# Proteins in extracellular vesicles released by untreated mouse embryonic fibroblasts (1 to 190 of 381)

Extracellular vesicles were collected from the culture medium of mouse embryonic fibroblasts that had not been induced to undergo necroptosis. They serve as the baseline for comparison with vesicles released during necroptosis, a programmed, inflammatory form of cell death driven by the kinase RIPK3 and its substrate MLKL. The vesicle proteins were identified by label-free mass spectrometry and ranked by spectral counts.

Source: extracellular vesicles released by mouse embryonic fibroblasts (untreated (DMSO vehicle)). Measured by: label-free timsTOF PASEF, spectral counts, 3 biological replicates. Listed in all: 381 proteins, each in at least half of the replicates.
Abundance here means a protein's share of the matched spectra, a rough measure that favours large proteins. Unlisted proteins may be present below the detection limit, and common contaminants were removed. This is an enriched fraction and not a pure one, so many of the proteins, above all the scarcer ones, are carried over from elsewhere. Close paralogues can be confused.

| Rank | Gene | Protein id | Protein | Share (ppm) | Known location |
| --- | --- | --- | --- | --- | --- |
| 1 | Col12a1 | Q60847 | Collagen alpha-1(XII) chain | 74000 | secreted and extracellular space |
| 2 | Fn1 | P11276 | Fibronectin | 58000 | secreted and extracellular space |
| 3 | Myh9 | Q8VDD5 | Myosin-9 | 55000 | cytoplasm and cytoskeleton |
| 4 | Spp1 | P10923 | Osteopontin | 37000 | secreted |
| 5 | Actb | P60710 | Actin, cytoplasmic 1 | 35000 | cytoplasm and cytoskeleton |
| 6 | Tnc | Q80YX1 | Tenascin | 33000 | secreted and extracellular space |
| 7 | Col1a1 | P11087 | Collagen alpha-1(I) chain | 29000 | secreted and extracellular space |
| 8 | Aebp1 | Q640N1 | Adipocyte enhancer-binding protein 1 | 29000 | secreted and cytoplasm |
| 9 | Apoe | P08226 | Apolipoprotein E | 26000 | secreted and extracellular space |
| 10 | Ccdc80 | Q8R2G6 | Coiled-coil domain-containing protein 80 | 22000 | secreted and extracellular space |
| 11 | Col1a2 | Q01149 | Collagen alpha-2(I) chain | 15000 | secreted and extracellular space |
| 12 | Thbs1 | P35441 | Thrombospondin-1 | 14000 | secreted and cell surface |
| 13 | Hsp90aa1 | P07901 | Heat shock protein HSP 90-alpha | 13000 | nucleus and cytoplasm |
| 14 | Msn | P26041 | Moesin | 13000 | cell membrane and cytoplasm |
| 15 | Hspg2 | Q05793 | Basement membrane-specific heparan sulfate proteoglycan core protein | 12000 | secreted and extracellular space |
| 16 | Anxa1 | P10107 | Annexin A1 | 10000 | nucleus and cytoplasm |
| 17 | Serpine2 | Q07235 | Glia-derived nexin | 10000 | secreted and extracellular space |
| 18 | Myh10 | Q61879 | Myosin-10 | 9600 | cell projection and lamellipodium |
| 19 | Tln1 | P26039 | Talin-1 | 8600 | cell projection and ruffle membrane |
| 20 | Anxa2 | P07356 | Annexin A2 | 7800 | secreted and extracellular space |
| 21 | Fbln2 | P37889 | Fibulin-2 | 7800 | secreted and extracellular space |
| 22 | Hspa8 | P63017 | Heat shock cognate 71 kDa protein | 6600 | cytoplasm and melanosome |
| 23 | Thbs2 | Q03350 | Thrombospondin-2 | 6500 |  |
| 24 | Pkm | P52480 | Pyruvate kinase PKM | 6200 | cytoplasm and nucleus |
| 25 | Atp1a1 | Q8VDN2 | Sodium/potassium-transporting ATPase subunit alpha-1 | 6200 | cell membrane and basolateral cell membrane |
| 26 | Tuba1b | P05213 | Tubulin alpha-1B chain | 5900 | cytoplasm and cytoskeleton |
| 27 | Flna | Q8BTM8 | Filamin-A | 5900 | cytoplasm and cell cortex |
| 28 | Hsp90ab1 | P11499 | Heat shock protein HSP 90-beta | 5800 | cytoplasm and melanosome |
| 29 | Eef1a1 | P10126 | Elongation factor 1-alpha 1 | 5500 | cytoplasm and nucleus |
| 30 | Vcl | Q64727 | Vinculin | 5400 | cell membrane and cell junction |
| 31 | Gapdh | P16858 | Glyceraldehyde-3-phosphate dehydrogenase | 5100 | cytoplasm and cytosol |
| 32 | Anxa5 | P48036 | Annexin A5 | 4900 |  |
| 33 | Hsp90b1 | P08113 | Endoplasmin | 4700 | endoplasmic reticulum and sarcoplasmic reticulum lumen |
| 34 | Gsn | P13020 | Gelsolin | 4400 | cytoplasm and cytoskeleton |
| 35 | Mgp | P19788 | Matrix Gla protein | 4300 | secreted |
| 36 | Cfl1 | P18760 | Cofilin-1 | 4300 | nucleus and cytoplasm |
| 37 | Vim | P20152 | Vimentin | 4200 | cytoplasm and cytoskeleton |
| 38 | Actg1 | P63260 | Actin, cytoplasmic 2 | 4100 | cytoplasm and cytoskeleton |
| 39 | Cap1 | P40124 | Adenylyl cyclase-associated protein 1 | 3800 | cell membrane |
| 40 | Slit2 | Q9R1B9 | Slit homolog 2 protein | 3800 | secreted |
| 41 | Slit3 | Q9WVB4 | Slit homolog 3 protein | 3700 | secreted |
| 42 | Nid1 | P10493 | Nidogen-1 | 3700 | secreted and extracellular space |
| 43 | Col5a2 | Q3U962 | Collagen alpha-2(V) chain | 3600 | secreted and extracellular space |
| 44 | Vcp | Q01853 | Transitional endoplasmic reticulum ATPase | 3400 | cytoplasm and cytosol |
| 45 | Cd81 | P35762 | CD81 antigen | 3300 | cell membrane and basolateral cell membrane |
| 46 | Ppia | P17742 | Peptidyl-prolyl cis-trans isomerase A | 3300 | cytoplasm and secreted |
| 47 | Myo1c | Q9WTI7 | Unconventional myosin-Ic | 3200 | cytoplasm and nucleus |
| 48 | Pcolce | Q61398 | Procollagen C-endopeptidase enhancer 1 | 3200 | secreted |
| 49 | Eno1 | P17182 | Alpha-enolase | 3100 | cytoplasm and cell membrane |
| 50 | Ncl | P09405 | Nucleolin | 3000 | nucleus and nucleolus |
| 51 | Pdia3 | P27773 | Protein disulfide-isomerase A3 | 2900 | endoplasmic reticulum and melanosome |
| 52 | Smoc1 | Q8BLY1 | SPARC-related modular calcium-binding protein 1 | 2800 | secreted and extracellular space |
| 53 | Eef2 | P58252 | Elongation factor 2 | 2800 | cytoplasm and nucleus |
| 54 | Hmgb1 | P63158 | High mobility group protein B1 | 2800 | nucleus and cytoplasm |
| 55 | Tubb5 | P99024 | Tubulin beta-5 chain | 2700 | cytoplasm and cytoskeleton |
| 56 | Ywhag | P61982 | 14-3-3 protein gamma | 2700 | cytoplasm and cytosol |
| 57 | Rdx | P26043 | Radixin | 2600 | cell membrane and cytoplasm |
| 58 | Actn1 | Q7TPR4 | Alpha-actinin-1 | 2600 | cytoplasm and cytoskeleton |
| 59 | Naca | P70670 | Nascent polypeptide-associated complex subunit alpha, muscle-specific form | 2500 | cytoplasm and nucleus |
| 60 | Comp | Q9R0G6 | Cartilage oligomeric matrix protein | 2400 | secreted and extracellular space |
| 61 | Epb41l2 | O70318 | Band 4.1-like protein 2 | 2300 | cytoplasm and cytoskeleton |
| 62 | H2ac4 | C0HKE1 | Histone H2A type 1-B | 2300 | nucleus and chromosome |
| 63 | Gpc4 | P51655 | Glypican-4 | 2300 | cell membrane and secreted |
| 64 | Septin7 | O55131 | Septin-7 | 2300 | cytoplasm and chromosome |
| 65 | Marcks | P26645 | Myristoylated alanine-rich C-kinase substrate | 2300 | cell membrane and cytoplasm |
| 66 | Srsf1 | Q6PDM2 | Serine/arginine-rich splicing factor 1 | 2300 | cytoplasm and nucleus |
| 67 | Gnai2 | P08752 | Guanine nucleotide-binding protein G(i) subunit alpha-2 | 2200 | cytoplasm and cytoskeleton |
| 68 | Nid2 | O88322 | Nidogen-2 | 2200 | secreted and extracellular space |
| 69 | H2bc9 | Q64478 | Histone H2B type 1-H | 2100 | nucleus and chromosome |
| 70 | Lrp1 | Q91ZX7 | Prolow-density lipoprotein receptor-related protein 1 | 2100 | cell membrane and membrane |
| 71 | Fbln1 | Q08879 | Fibulin-1 | 2100 | secreted and extracellular space |
| 72 | Mfge8 | P21956 | Lactadherin | 2100 | membrane and secreted |
| 73 | Rab1a | P62821 | Ras-related protein Rab-1A | 2100 | Golgi and endoplasmic reticulum |
| 74 | Ppib | P24369 | Peptidyl-prolyl cis-trans isomerase B | 2100 | endoplasmic reticulum and melanosome |
| 75 | Cltc | Q68FD5 | Clathrin heavy chain 1 | 2100 | cytoplasmic vesicle membrane and membrane |
| 76 | Ywhaz | P63101 | 14-3-3 protein zeta/delta | 2000 | cytoplasm and melanosome |
| 77 | Cspg4 | Q8VHY0 | Chondroitin sulfate proteoglycan 4 | 2000 | cell membrane and apical cell membrane |
| 78 | Col3a1 | P08121 | Collagen alpha-1(III) chain | 2000 | secreted and extracellular space |
| 79 | Huwe1 | Q7TMY8 | E3 ubiquitin-protein ligase HUWE1 | 2000 | cytoplasm and nucleus |
| 80 | Hspb1 | P14602 | Heat shock protein beta-1 | 1900 | cytoplasm and nucleus |
| 81 | Pdcd6ip | Q9WU78 | Programmed cell death 6-interacting protein | 1800 | cytoplasm and cytosol |
| 82 | Itgb1 | P09055 | Integrin beta-1 | 1800 | cell membrane and cell projection |
| 83 | Nucks1 | Q80XU3 | Nuclear ubiquitous casein and cyclin-dependent kinase substrate 1 | 1700 | nucleus and chromosome |
| 84 | Septin11 | Q8C1B7 | Septin-11 | 1700 | cytoplasm and cytoskeleton |
| 85 | Tuba4a | P68368 | Tubulin alpha-4A chain | 1700 | cytoplasm and cytoskeleton |
| 86 | Postn | Q62009 | Periostin | 1700 | Golgi and secreted |
| 87 | Cct2 | P80314 | T-complex protein 1 subunit beta | 1700 | cytoplasm |
| 88 | Sdcbp | O08992 | Syntenin-1 | 1600 | cell junction and focal adhesion |
| 89 | Myl6 | Q60605 | Myosin light polypeptide 6 | 1600 |  |
| 90 | Col5a1 | O88207 | Collagen alpha-1(V) chain | 1600 | secreted and extracellular space |
| 91 | C3 | P01027 | Complement C3 | 1600 | secreted and cell surface |
| 92 | Farp1 | F8VPU2 | FERM, ARHGEF and pleckstrin domain-containing protein 1 | 1500 | cell membrane and synapse |
| 93 | Vat1 | Q62465 | Synaptic vesicle membrane protein VAT-1 homolog | 1500 | cytoplasm and mitochondrion |
| 94 | Aldoa | P05064 | Fructose-bisphosphate aldolase A | 1500 | cytoplasm and myofibril |
| 95 | Atp2b1 | G5E829 | Plasma membrane calcium-transporting ATPase 1 | 1500 | cell membrane and basolateral cell membrane |
| 96 | Ywhab | Q9CQV8 | 14-3-3 protein beta/alpha | 1500 | cytoplasm and melanosome |
| 97 | Eif3c | Q8R1B4 | Eukaryotic translation initiation factor 3 subunit C | 1500 | cytoplasm |
| 98 | Mvp | Q9EQK5 | Major vault protein | 1500 | cytoplasm and nucleus |
| 99 | Phgdh | Q61753 | D-3-phosphoglycerate dehydrogenase | 1500 |  |
| 100 | Kif5b | Q61768 | Kinesin-1 heavy chain | 1400 | cytoplasm and cytoskeleton |
| 101 | Myh11 | O08638 | Myosin-11 | 1400 | melanosome and cytoplasm |
| 102 | Lamc1 | P02468 | Laminin subunit gamma-1 | 1400 | secreted and extracellular space |
| 103 | Glipr2 | Q9CYL5 | Golgi-associated plant pathogenesis-related protein 1 | 1400 | Golgi |
| 104 | Rplp2 | P99027 | Large ribosomal subunit protein P2 | 1400 |  |
| 105 | Cars1 | Q9ER72 | Cysteine--tRNA ligase, cytoplasmic | 1300 | cytoplasm |
| 106 | Aldh9a1 | Q9JLJ2 | 4-trimethylaminobutyraldehyde dehydrogenase | 1300 | cytoplasm and cytosol |
| 107 | Sparc | P07214 | SPARC | 1300 | secreted and extracellular space |
| 108 | Grem1 | O70326 | Gremlin-1 | 1300 | secreted |
| 109 | Scamp3 | O35609 | Secretory carrier-associated membrane protein 3 | 1300 | membrane |
| 110 | Dnajb11 | Q99KV1 | DnaJ homolog subfamily B member 11 | 1300 | endoplasmic reticulum |
| 111 | Anxa6 | P14824 | Annexin A6 | 1300 | cytoplasm and melanosome |
| 112 | Igfbp7 | Q61581 | Insulin-like growth factor-binding protein 7 | 1300 | secreted |
| 113 | Ehd1 | Q9WVK4 | EH domain-containing protein 1 | 1300 | recycling endosome membrane and early endosome membrane |
| 114 | Iqgap1 | Q9JKF1 | Ras GTPase-activating-like protein IQGAP1 | 1200 | cell membrane and nucleus |
| 115 | Eif4a1 | P60843 | Eukaryotic initiation factor 4A-I | 1200 | cytoplasm and perinuclear region |
| 116 | Myl12b | Q3THE2 | Myosin regulatory light chain 12B | 1200 |  |
| 117 | Npm1 | Q61937 | Nucleophosmin | 1200 | nucleus and nucleolus |
| 118 | Tubb4b | P68372 | Tubulin beta-4B chain | 1200 | cytoplasm and cytoskeleton |
| 119 | Tinagl1 | Q99JR5 | Tubulointerstitial nephritis antigen-like | 1200 | secreted |
| 120 | Basp1 | Q91XV3 | Brain acid soluble protein 1 | 1200 | cell membrane and cell projection |
| 121 | Sptbn1 | Q62261 | Spectrin beta chain, non-erythrocytic 1 | 1200 | cytoplasm and cytoskeleton |
| 122 | Psap | Q61207 | Prosaposin | 1100 | secreted and lysosome |
| 123 | Fkbp3 | Q62446 | Peptidyl-prolyl cis-trans isomerase FKBP3 | 1100 | nucleus |
| 124 | Ctsd | P18242 | Cathepsin D | 1100 | lysosome and melanosome |
| 125 | Pgk1 | P09411 | Phosphoglycerate kinase 1 | 1100 | cytoplasm and cytosol |
| 126 | Rps3 | P62908 | Small ribosomal subunit protein uS3 | 1100 | cytoplasm and nucleus |
| 127 | Flnc | Q8VHX6 | Filamin-C | 1100 | cytoplasm and membrane |
| 128 | Ptma | P26350 | Prothymosin alpha | 1100 | nucleus |
| 129 | Tubb1 | A2AQ07 | Tubulin beta-1 chain | 1100 | cytoplasm and cytoskeleton |
| 130 | Ndnf | Q8C119 | Protein NDNF | 1000 | secreted |
| 131 | Rap1a | P62835 | Ras-related protein Rap-1A | 1000 | cell membrane and cell junction |
| 132 | Pfn1 | P62962 | Profilin-1 | 1000 | cytoplasm and cytoskeleton |
| 133 | Gng12 | Q9DAS9 | Guanine nucleotide-binding protein G(I)/G(S)/G(O) subunit gamma-12 | 1000 | cell membrane |
| 134 | Uba1 | Q02053 | Ubiquitin-like modifier-activating enzyme 1 | 1000 | cytoplasm and mitochondrion |
| 135 | Ptk7 | Q8BKG3 | Inactive tyrosine-protein kinase 7 | 1000 | membrane and cell junction |
| 136 | Bhmt | O35490 | Betaine--homocysteine S-methyltransferase 1 | 1000 | cytoplasm and cytosol |
| 137 | Rrbp1 | Q99PL5 | Ribosome-binding protein 1 | 1000 | endoplasmic reticulum |
| 138 | Rgn | Q64374 | Regucalcin | 1000 | cytoplasm |
| 139 | Ctnna1 | P26231 | Catenin alpha-1 | 1000 | cytoplasm and cytoskeleton |
| 140 | Pappa | Q8R4K8 | Pappalysin-1 | 1000 | secreted |
| 141 | Chmp4b | Q9D8B3 | Charged multivesicular body protein 4b | 970 | cytoplasm and cytosol |
| 142 | Tpi1 | P17751 | Triosephosphate isomerase | 960 | cytoplasm |
| 143 | Prdx1 | P35700 | Peroxiredoxin-1 | 960 | cytoplasm |
| 144 | Tfrc | Q62351 | Transferrin receptor protein 1 | 960 | cell membrane and melanosome |
| 145 | Pip4k2a | O70172 | Phosphatidylinositol 5-phosphate 4-kinase type-2 alpha | 940 | cell membrane and nucleus |
| 146 | Akap12 | Q9WTQ5 | A-kinase anchor protein 12 | 920 | cytoplasm and cytoskeleton |
| 147 | H4c1 | P62806 | Histone H4 | 920 | nucleus and chromosome |
| 148 | Emilin1 | Q99K41 | EMILIN-1 | 910 | secreted and extracellular space |
| 149 | Angptl2 | Q9R045 | Angiopoietin-related protein 2 | 890 | secreted |
| 150 | Ezr | P26040 | Ezrin | 880 | apical cell membrane and cell projection |
| 151 | Aspn | Q99MQ4 | Asporin | 870 | secreted and extracellular space |
| 152 | Lox | P28301 | Protein-lysine 6-oxidase | 860 | secreted and extracellular space |
| 153 | Cd44 | P15379 | CD44 antigen | 860 | cell membrane and cell projection |
| 154 | Acly | Q91V92 | ATP-citrate synthase | 860 | cytoplasm and cytosol |
| 155 | Loxl2 | P58022 | Lysyl oxidase homolog 2 | 850 | secreted and extracellular space |
| 156 | Thy1 | P01831 | Thy-1 membrane glycoprotein | 840 | cell membrane |
| 157 | Eif3a | P23116 | Eukaryotic translation initiation factor 3 subunit A | 830 | cytoplasm and cytoskeleton |
| 158 | Rpl6 | P47911 | Large ribosomal subunit protein eL6 | 830 | cytoplasm and cytosol |
| 159 | Smoc2 | Q8CD91 | SPARC-related modular calcium-binding protein 2 | 810 | secreted and extracellular space |
| 160 | Picalm | Q7M6Y3 | Phosphatidylinositol-binding clathrin assembly protein | 810 | cell membrane and membrane |
| 161 | Anxa3 | O35639 | Annexin A3 | 800 |  |
| 162 | Srsf6 | Q3TWW8 | Serine/arginine-rich splicing factor 6 | 800 | nucleus |
| 163 | F10 | O88947 | Coagulation factor X | 800 | secreted |
| 164 | Hspa5 | P20029 | Endoplasmic reticulum chaperone BiP | 800 | endoplasmic reticulum and melanosome |
| 165 | Vasp | P70460 | Vasodilator-stimulated phosphoprotein | 790 | cytoplasm and cytoskeleton |
| 166 | Akr1a1 | Q9JII6 | Aldo-keto reductase family 1 member A1 | 790 | cytoplasm and cytosol |
| 167 | Ftl1 | P29391 | Ferritin light chain 1 | 780 | cytoplasm and cytoplasmic vesicle |
| 168 | Calm1 | P0DP26 | Calmodulin-1 | 770 | cytoplasm and cytoskeleton |
| 169 | Cdc42 | P60766 | Cell division control protein 42 homolog | 770 | cell membrane and midbody |
| 170 | Ybx1 | P62960 | Y-box-binding protein 1 | 760 | cytoplasm and nucleus |
| 171 | Itga5 | P11688 | Integrin alpha-5 | 760 | cell membrane and cell junction |
| 172 | Pdia4 | P08003 | Protein disulfide-isomerase A4 | 760 | endoplasmic reticulum and melanosome |
| 173 | Cct3 | P80318 | T-complex protein 1 subunit gamma | 760 | cytoplasm |
| 174 | Serpine1 | P22777 | Plasminogen activator inhibitor 1 | 750 | secreted |
| 175 | Ctnnd1 | P30999 | Catenin delta-1 | 740 | cell junction and adherens junction |
| 176 | Flnb | Q80X90 | Filamin-B | 700 | cytoplasm and cell cortex |
| 177 | Rps8 | P62242 | Small ribosomal subunit protein eS8 | 700 | cytoplasm and membrane |
| 178 | Cst3 | P21460 | Cystatin-C | 700 | secreted |
| 179 | Psma3 | O70435 | Proteasome subunit alpha type-3 | 690 | cytoplasm and nucleus |
| 180 | Dbi | P31786 | Acyl-CoA-binding protein | 690 | endoplasmic reticulum and Golgi |
| 181 | Nrp1 | P97333 | Neuropilin-1 | 690 | mitochondrion and cell membrane |
| 182 | Tagln2 | Q9WVA4 | Transgelin-2 | 690 |  |
| 183 | Tg | O08710 | Thyroglobulin | 690 | secreted |
| 184 | Rpl23a | P62751 | Large ribosomal subunit protein uL23 | 690 | cytoplasm and nucleus |
| 185 | Abcf1 | Q6P542 | ATP-binding cassette sub-family F member 1 | 680 | cytoplasm and nucleus |
| 186 | Col11a1 | Q61245 | Collagen alpha-1(XI) chain | 680 | secreted and extracellular space |
| 187 | Rpsa | P14206 | Small ribosomal subunit protein uS2 | 680 | cell membrane and cytoplasm |
| 188 | Rpl21 | O09167 | Large ribosomal subunit protein eL21 | 670 | cytoplasm and cytosol |
| 189 | Rpl13 | P47963 | Large ribosomal subunit protein eL13 | 670 | cytoplasm |
| 190 | Plec | Q9QXS1 | Plectin | 670 | cytoplasm and cytoskeleton |

Secreted extracellular matrix proteins lead the list, including collagen XII, fibronectin, tenascin and collagen I. These matrix proteins are typically co-isolated with vesicle preparations from fibroblast culture medium. Classic vesicle cargo is also present, such as the tetraspanin CD81, annexins, HSP90 and cytoskeletal actin and myosin.